**lin-26 (Transcription factor lin-26), Caenorhabditis elegans**

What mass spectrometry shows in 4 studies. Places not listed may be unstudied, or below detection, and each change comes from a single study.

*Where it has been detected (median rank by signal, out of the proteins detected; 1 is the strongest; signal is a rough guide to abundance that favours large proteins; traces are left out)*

whole animal: no. 3700 of 6000 (1 study)
L4 larva: no. 4000 of 6000 (1 study)

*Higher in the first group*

adult day 12 vs adult day 2, both control RNAi — whole adult Caenorhabditis elegans worms fed E. coli HT115 — 2.3× (n=5)

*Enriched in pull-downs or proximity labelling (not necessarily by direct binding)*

LIN-40::MYC pull-down vs untagged N2 control — anti-MYC immunoprecipitates from embryo extracts of Caenorhabditis elegans — quantified only in LIN-40::MYC IP (n=4)